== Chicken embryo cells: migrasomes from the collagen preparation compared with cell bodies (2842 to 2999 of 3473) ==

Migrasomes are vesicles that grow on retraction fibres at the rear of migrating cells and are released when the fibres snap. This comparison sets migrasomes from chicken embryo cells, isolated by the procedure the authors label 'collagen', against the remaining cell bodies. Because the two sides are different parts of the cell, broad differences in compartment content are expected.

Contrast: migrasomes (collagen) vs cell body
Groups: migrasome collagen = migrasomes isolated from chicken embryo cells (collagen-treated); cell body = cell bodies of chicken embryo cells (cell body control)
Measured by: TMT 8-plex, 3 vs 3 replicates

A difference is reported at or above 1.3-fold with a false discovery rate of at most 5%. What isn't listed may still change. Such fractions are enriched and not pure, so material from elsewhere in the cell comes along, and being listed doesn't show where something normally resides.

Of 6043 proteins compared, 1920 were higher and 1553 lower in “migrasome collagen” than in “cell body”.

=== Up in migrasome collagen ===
{"symbol": "PDCD4", "description": "Programmed cell death protein 4", "fold change": "1.7×", "same direction in": "3/3"}
{"symbol": "UGT8", "description": "UDPGT domain-containing protein", "fold change": "1.7×", "same direction in": "3/3"}
{"symbol": "PIP5K1C", "description": "PIPK domain-containing protein", "fold change": "1.7×", "same direction in": "3/3"}
{"symbol": "ASIC1", "description": "Acid-sensing ion channel 1", "fold change": "1.7×", "same direction in": "3/3"}
{"symbol": "A0A3Q3AVS7", "description": "LIFR_D2 domain-containing protein", "fold change": "1.7×", "same direction in": "3/3"}
{"symbol": "MCUB", "description": "Calcium uniporter regulatory subunit MCUb", "fold change": "1.7×", "same direction in": "3/3"}
{"symbol": "CMSS1", "description": "Uncharacterized protein", "fold change": "1.7×", "same direction in": "3/3"}
{"symbol": "LDAH", "description": "Lipid droplet-associated hydrolase", "fold change": "1.7×", "same direction in": "3/3"}
{"symbol": "LRP6", "description": "Low-density lipoprotein receptor-related protein", "fold change": "1.7×", "same direction in": "3/3"}
{"symbol": "ARHGAP42", "description": "Uncharacterized protein", "fold change": "1.7×", "same direction in": "3/3"}
{"symbol": "SGSH", "description": "Uncharacterized protein", "fold change": "1.7×", "same direction in": "3/3"}
{"symbol": "TMEM8A", "description": "EGF-like domain-containing protein", "fold change": "1.7×", "same direction in": "3/3"}
{"symbol": "HSDL1", "description": "Hydroxysteroid dehydrogenase-like protein 1", "fold change": "1.7×", "same direction in": "3/3"}
{"symbol": "CNNM2", "description": "Uncharacterized protein", "fold change": "1.7×", "same direction in": "3/3"}
{"symbol": "MKLN1", "description": "Uncharacterized protein", "fold change": "1.7×", "same direction in": "3/3"}
{"symbol": "A0A3Q3AKJ5", "description": "Uncharacterized protein", "fold change": "1.7×", "same direction in": "3/3"}
{"symbol": "A0A1D5P449", "description": "ITPRIP like 2", "fold change": "1.7×", "same direction in": "3/3"}
{"symbol": "cRhoB", "description": "GTP-binding protein", "fold change": "1.7×", "same direction in": "3/3"}
{"symbol": "VAT1", "description": "PKS_ER domain-containing protein", "fold change": "1.7×", "same direction in": "3/3"}
{"symbol": "ATRAID", "description": "EGF-like domain-containing protein", "fold change": "1.7×", "same direction in": "3/3"}
{"symbol": "CTSB", "description": "Cathepsin B", "fold change": "1.7×", "same direction in": "3/3"}
{"symbol": "LOC107049717", "description": "Uncharacterized protein", "fold change": "1.7×", "same direction in": "3/3"}
{"symbol": "SEC24D", "description": "Uncharacterized protein", "fold change": "1.7×", "same direction in": "3/3"}
{"symbol": "RDH14", "description": "Uncharacterized protein", "fold change": "1.7×", "same direction in": "3/3"}
{"symbol": "LAMA5", "description": "Uncharacterized protein", "fold change": "1.7×", "same direction in": "3/3"}
{"symbol": "WNT3A", "description": "Protein Wnt", "fold change": "1.7×", "same direction in": "3/3"}
{"symbol": "CAV1", "description": "Caveolin", "fold change": "1.7×", "same direction in": "3/3"}
{"symbol": "KANK4", "description": "ANK_REP_REGION domain-containing protein", "fold change": "1.7×", "same direction in": "3/3"}
{"symbol": "NADB-LER3", "description": "NADB-LER3", "fold change": "1.7×", "same direction in": "3/3"}
{"symbol": "INPP5K", "description": "Inositol-polyphosphate 5-phosphatase", "fold change": "1.7×", "same direction in": "3/3"}
{"symbol": "NDUFS4", "description": "NADH dehydrogenase [ubiquinone] iron-sulfur protein 4, mitochondrial", "fold change": "1.7×", "same direction in": "3/3"}
{"symbol": "TXLNG", "description": "Uncharacterized protein", "fold change": "1.7×", "same direction in": "3/3"}
{"symbol": "EFHD2", "description": "Uncharacterized protein", "fold change": "1.7×", "same direction in": "3/3"}
{"symbol": "FAR1", "description": "Fatty acyl-CoA reductase 1", "fold change": "1.7×", "same direction in": "3/3"}
{"symbol": "F1P0P3", "description": "Stomatin like 2", "fold change": "1.7×", "same direction in": "3/3"}
{"symbol": "PTPRK", "description": "Protein-tyrosine-phosphatase", "fold change": "1.7×", "same direction in": "3/3"}
{"symbol": "PTP4A2", "description": "TYR_PHOSPHATASE_2 domain-containing protein", "fold change": "1.7×", "same direction in": "3/3"}
{"symbol": "CRMP1B", "description": "Collapsin response mediator protein-1B", "fold change": "1.7×", "same direction in": "3/3"}
{"symbol": "A0A3Q2U2K8", "description": "G protein subunit alpha 12", "fold change": "1.7×", "same direction in": "3/3"}
{"symbol": "VDAC2", "description": "Voltage-dependent anion-selective channel protein 2", "fold change": "1.7×", "same direction in": "3/3"}
{"symbol": "SERPINI1", "description": "Neuroserpin", "fold change": "1.7×", "same direction in": "3/3"}
{"symbol": "XPR1", "description": "Uncharacterized protein", "fold change": "1.7×", "same direction in": "3/3"}
{"symbol": "EPB41L1", "description": "FERM domain-containing protein", "fold change": "1.7×", "same direction in": "3/3"}
{"symbol": "GIMAP6", "description": "GTPase IMAP family member 5", "fold change": "1.7×", "same direction in": "3/3"}
{"symbol": "SERBP1", "description": "HABP4_PAI-RBP1 domain-containing protein", "fold change": "1.7×", "same direction in": "3/3"}
{"symbol": "CLCN5", "description": "Chloride channel protein", "fold change": "1.7×", "same direction in": "3/3"}
{"symbol": "SPTLC3", "description": "Aminotran_1_2 domain-containing protein", "fold change": "1.7×", "same direction in": "3/3"}
{"symbol": "EPCAM", "description": "Epithelial cell adhesion molecule", "fold change": "1.7×", "same direction in": "3/3"}
{"symbol": "MAMDC2", "description": "Uncharacterized protein", "fold change": "1.7×", "same direction in": "3/3"}
{"symbol": "PPM1L", "description": "PPM-type phosphatase domain-containing protein", "fold change": "1.7×", "same direction in": "3/3"}
{"symbol": "CD200", "description": "Uncharacterized protein", "fold change": "1.7×", "same direction in": "3/3"}
{"symbol": "AQP3", "description": "Aquaglyceroporin-3", "fold change": "1.7×", "same direction in": "3/3"}
{"symbol": "CYGB", "description": "Cytoglobin", "fold change": "1.7×", "same direction in": "3/3"}
{"symbol": "PPP2R5C", "description": "Serine/threonine protein phosphatase 2A regulatory subunit", "fold change": "1.7×", "same direction in": "3/3"}
{"symbol": "PIP4K2A", "description": "Phosphatidylinositol 5-phosphate 4-kinase type-2 alpha", "fold change": "1.7×", "same direction in": "3/3"}
{"symbol": "SURF4", "description": "Surfeit locus protein 4", "fold change": "1.7×", "same direction in": "3/3"}
{"symbol": "TLR2A", "description": "TIR domain-containing protein", "fold change": "1.7×", "same direction in": "3/3"}
{"symbol": "ST6GALNAC4", "description": "Uncharacterized protein", "fold change": "1.7×", "same direction in": "3/3"}
{"symbol": "ZWILCH", "description": "Protein zwilch homolog", "fold change": "1.7×", "same direction in": "3/3"}
{"symbol": "CPNE8", "description": "Uncharacterized protein", "fold change": "1.7×", "same direction in": "3/3"}
{"symbol": "ADD1", "description": "Aldolase_II domain-containing protein", "fold change": "1.7×", "same direction in": "3/3"}
{"symbol": "ASAH1", "description": "Uncharacterized protein", "fold change": "1.7×", "same direction in": "3/3"}
{"symbol": "TMEM245", "description": "Uncharacterized protein", "fold change": "1.7×", "same direction in": "3/3"}
{"symbol": "ACOX1", "description": "Acyl-coenzyme A oxidase", "fold change": "1.7×", "same direction in": "3/3"}
{"symbol": "CDC42BPA", "description": "Non-specific serine/threonine protein kinase", "fold change": "1.7×", "same direction in": "3/3"}
{"symbol": "TP53I11", "description": "Tumor protein p53-inducible protein 11", "fold change": "1.7×", "same direction in": "3/3"}
{"symbol": "SLC33A1", "description": "Uncharacterized protein", "fold change": "1.7×", "same direction in": "3/3"}
{"symbol": "MT-ND4", "description": "NADH-ubiquinone oxidoreductase chain 4", "fold change": "1.7×", "same direction in": "3/3"}
{"symbol": "TMEM70", "description": "Transmembrane protein 70, mitochondrial", "fold change": "1.7×", "same direction in": "3/3"}
{"symbol": "SLC44A3", "description": "Uncharacterized protein", "fold change": "1.7×", "same direction in": "3/3"}
{"symbol": "GALNT3", "description": "Polypeptide N-acetylgalactosaminyltransferase", "fold change": "1.7×", "same direction in": "3/3"}
{"symbol": "FGD3", "description": "Uncharacterized protein", "fold change": "1.7×", "same direction in": "3/3"}
{"symbol": "ITGA3", "description": "Integrin_alpha2 domain-containing protein", "fold change": "1.7×", "same direction in": "3/3"}
{"symbol": "CPNE1", "description": "Uncharacterized protein", "fold change": "1.7×", "same direction in": "3/3"}
{"symbol": "IGFBP5", "description": "Insulin-like growth factor-binding protein 5", "fold change": "1.7×", "same direction in": "3/3"}
{"symbol": "RELN", "description": "Reelin", "fold change": "1.7×", "same direction in": "3/3"}
{"symbol": "USP6NL", "description": "Rab-GAP TBC domain-containing protein", "fold change": "1.7×", "same direction in": "3/3"}
{"symbol": "EPB41L5", "description": "FERM domain-containing protein", "fold change": "1.7×", "same direction in": "3/3"}
{"symbol": "GJA1", "description": "Gap junction alpha-1 protein", "fold change": "1.7×", "same direction in": "3/3"}

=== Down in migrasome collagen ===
{"gene": "OARD1", "name": "Macro domain-containing protein", "fold change": "1.4×", "same direction in": "3/3"}
{"gene": "SNX3", "name": "PX domain-containing protein", "fold change": "1.4×", "same direction in": "3/3"}
{"gene": "E1C0V8", "name": "Uncharacterized protein", "fold change": "1.4×", "same direction in": "3/3"}
{"gene": "BTF3", "name": "Transcription factor BTF3", "fold change": "1.4×", "same direction in": "3/3"}
{"gene": "SRP72", "name": "Signal recognition particle subunit SRP72", "fold change": "1.4×", "same direction in": "3/3"}
{"gene": "TIA1", "name": "Cytotoxic granule associated RNA binding protein TIA1", "fold change": "1.4×", "same direction in": "3/3"}
{"gene": "TRMT6", "name": "tRNA (adenine(58)-N(1))-methyltransferase non-catalytic subunit TRM6", "fold change": "1.4×", "same direction in": "3/3"}
{"gene": "EIF6", "name": "Eukaryotic translation initiation factor 6", "fold change": "1.4×", "same direction in": "3/3"}
{"gene": "RAN", "name": "GTP-binding nuclear protein Ran", "fold change": "1.4×", "same direction in": "3/3"}
{"gene": "BTF3L4", "name": "Transcription factor BTF3", "fold change": "1.4×", "same direction in": "3/3"}
{"gene": "HSPB8", "name": "Heat shock protein beta-8", "fold change": "1.4×", "same direction in": "3/3"}
{"gene": "STK10", "name": "Serine/threonine-protein kinase 10", "fold change": "1.4×", "same direction in": "3/3"}
{"gene": "SLAIN2", "name": "Uncharacterized protein", "fold change": "1.4×", "same direction in": "3/3"}
{"gene": "CYLD", "name": "Deubiquitinating enzyme CYLD", "fold change": "1.4×", "same direction in": "3/3"}
{"gene": "POLR1B", "name": "DNA-directed RNA polymerase subunit beta", "fold change": "1.4×", "same direction in": "3/3"}
{"gene": "CNOT6L", "name": "Poly(A)-specific ribonuclease", "fold change": "1.4×", "same direction in": "3/3"}
{"gene": "SAR1B", "name": "Uncharacterized protein", "fold change": "1.3×", "same direction in": "3/3"}
{"gene": "CTBP2", "name": "Uncharacterized protein", "fold change": "1.3×", "same direction in": "3/3"}
{"gene": "CBL", "name": "E3 ubiquitin-protein ligase CBL", "fold change": "1.3×", "same direction in": "3/3"}
{"gene": "CCNDBP1", "name": "Uncharacterized protein", "fold change": "1.3×", "same direction in": "3/3"}
{"gene": "CDC26", "name": "Anaphase-promoting complex subunit CDC26", "fold change": "1.3×", "same direction in": "3/3"}
{"gene": "PAK4", "name": "Non-specific serine/threonine protein kinase", "fold change": "1.3×", "same direction in": "3/3"}
{"gene": "ANKHD1", "name": "ANK_REP_REGION domain-containing protein", "fold change": "1.3×", "same direction in": "3/3"}
{"gene": "PSMD10", "name": "ANK_REP_REGION domain-containing protein", "fold change": "1.3×", "same direction in": "3/3"}
{"gene": "SCFD2", "name": "Uncharacterized protein", "fold change": "1.3×", "same direction in": "3/3"}
{"gene": "STRIP1", "name": "Uncharacterized protein", "fold change": "1.3×", "same direction in": "3/3"}
{"gene": "TARSL2", "name": "Threonyl-tRNA synthetase", "fold change": "1.3×", "same direction in": "3/3"}
{"gene": "ALDH6A1", "name": "Aldedh domain-containing protein", "fold change": "1.3×", "same direction in": "3/3"}
{"gene": "FYCO1", "name": "Uncharacterized protein", "fold change": "1.3×", "same direction in": "3/3"}
{"gene": "PRPF38B", "name": "Pre-mRNA-splicing factor 38B", "fold change": "1.3×", "same direction in": "3/3"}
{"gene": "TWF2", "name": "Twinfilin-2", "fold change": "1.3×", "same direction in": "3/3"}
{"gene": "GTPBP4", "name": "Nucleolar GTP-binding protein 1", "fold change": "1.3×", "same direction in": "3/3"}
{"gene": "EIF2A", "name": "Eukaryotic translation initiation factor 2A", "fold change": "1.3×", "same direction in": "3/3"}
{"gene": "PDE8A", "name": "Phosphodiesterase", "fold change": "1.3×", "same direction in": "3/3"}
{"gene": "KLHDC4", "name": "Uncharacterized protein", "fold change": "1.3×", "same direction in": "3/3"}
{"gene": "TBL2", "name": "WD_REPEATS_REGION domain-containing protein", "fold change": "1.3×", "same direction in": "3/3"}
{"gene": "KIF1B", "name": "Uncharacterized protein", "fold change": "1.3×", "same direction in": "3/3"}
{"gene": "DPP9", "name": "Uncharacterized protein", "fold change": "1.3×", "same direction in": "3/3"}
{"gene": "IDH3A", "name": "Isocitrate dehydrogenase", "fold change": "1.3×", "same direction in": "3/3"}
{"gene": "DEF6", "name": "PH domain-containing protein", "fold change": "1.3×", "same direction in": "3/3"}
{"gene": "CHCHD3", "name": "Uncharacterized protein", "fold change": "1.3×", "same direction in": "3/3"}
{"gene": "PURA", "name": "Uncharacterized protein", "fold change": "1.3×", "same direction in": "3/3"}
{"gene": "SLC4A1AP", "name": "FHA domain-containing protein", "fold change": "1.3×", "same direction in": "3/3"}
{"gene": "RWDD1", "name": "RWD domain-containing protein", "fold change": "1.3×", "same direction in": "3/3"}
{"gene": "MYCBP", "name": "Uncharacterized protein", "fold change": "1.3×", "same direction in": "3/3"}
{"gene": "RFC4", "name": "AAA domain-containing protein", "fold change": "1.3×", "same direction in": "3/3"}
{"gene": "NADK", "name": "NAD(+) kinase", "fold change": "1.3×", "same direction in": "3/3"}
{"gene": "NSUN5", "name": "SAM_MT_RSMB_NOP domain-containing protein", "fold change": "1.3×", "same direction in": "3/3"}
{"gene": "TICAM1", "name": "TIR domain-containing adapter molecule 1", "fold change": "1.3×", "same direction in": "3/3"}
{"gene": "EIF2S1", "name": "Eukaryotic translation initiation factor 2 subunit 1", "fold change": "1.3×", "same direction in": "3/3"}
{"gene": "LSM14A", "name": "mRNA processing body assembly factor", "fold change": "1.3×", "same direction in": "3/3"}
{"gene": "LOC107050412", "name": "Isochorismatase domain-containing protein", "fold change": "1.3×", "same direction in": "3/3"}
{"gene": "UPF3B", "name": "Smg4_UPF3 domain-containing protein", "fold change": "1.3×", "same direction in": "3/3"}
{"gene": "VCPIP1", "name": "Ubiquitinyl hydrolase 1", "fold change": "1.3×", "same direction in": "3/3"}
{"gene": "PWP1", "name": "WD_REPEATS_REGION domain-containing protein", "fold change": "1.3×", "same direction in": "3/3"}
{"gene": "UBE3A", "name": "Ubiquitin-protein ligase E3A", "fold change": "1.3×", "same direction in": "3/3"}
{"gene": "NUDCD1", "name": "NudC domain-containing protein 1", "fold change": "1.3×", "same direction in": "3/3"}
{"gene": "MPI", "name": "Mannose-6-phosphate isomerase", "fold change": "1.3×", "same direction in": "3/3"}
{"gene": "H2AFX", "name": "Histone H2A", "fold change": "1.3×", "same direction in": "3/3"}
{"gene": "HDLBP", "name": "Vigilin", "fold change": "1.3×", "same direction in": "3/3"}
{"gene": "RNPEP", "name": "Leuk-A4-hydro_C domain-containing protein", "fold change": "1.3×", "same direction in": "3/3"}
{"gene": "CCDC6", "name": "Uncharacterized protein", "fold change": "1.3×", "same direction in": "3/3"}
{"gene": "ISG12(2)", "name": "Putative ISG12(2) protein", "fold change": "1.3×", "same direction in": "3/3"}
{"gene": "AP3D1", "name": "AP-3 complex subunit delta", "fold change": "1.3×", "same direction in": "3/3"}
{"gene": "REXO2", "name": "Exonuclease domain-containing protein", "fold change": "1.3×", "same direction in": "3/3"}
{"gene": "SPATS2", "name": "Uncharacterized protein", "fold change": "1.3×", "same direction in": "3/3"}
{"gene": "MTHFD1", "name": "C-1-tetrahydrofolate synthase, cytoplasmic", "fold change": "1.3×", "same direction in": "3/3"}
{"gene": "PUDP", "name": "Uncharacterized protein", "fold change": "1.3×", "same direction in": "3/3"}
{"gene": "DUS3L", "name": "tRNA-dihydrouridine(47) synthase", "fold change": "1.3×", "same direction in": "3/3"}
{"gene": "XPNPEP1", "name": "Uncharacterized protein", "fold change": "1.3×", "same direction in": "3/3"}
{"gene": "NUBP2", "name": "Cytosolic Fe-S cluster assembly factor NUBP2", "fold change": "1.3×", "same direction in": "3/3"}
{"gene": "AP3S1", "name": "Clat_adaptor_s domain-containing protein", "fold change": "1.3×", "same direction in": "3/3"}
{"gene": "BHMT2", "name": "Hcy-binding domain-containing protein", "fold change": "1.3×", "same direction in": "3/3"}
{"gene": "NBEAL2", "name": "Uncharacterized protein", "fold change": "1.3×", "same direction in": "3/3"}
{"gene": "LOC430766", "name": "Transitional endoplasmic reticulum ATPase", "fold change": "1.3×", "same direction in": "3/3"}
{"gene": "LOC112530959", "name": "STAT_int domain-containing protein", "fold change": "1.3×", "same direction in": "3/3"}
{"gene": "HEBP1", "name": "Heme-binding protein 1", "fold change": "1.3×", "same direction in": "3/3"}
{"gene": "MAPRE1", "name": "Microtubule-associated protein RP/EB family member 1", "fold change": "1.3×", "same direction in": "3/3"}
{"gene": "FAM185A", "name": "DUF4097 domain-containing protein", "fold change": "1.3×", "same direction in": "3/3"}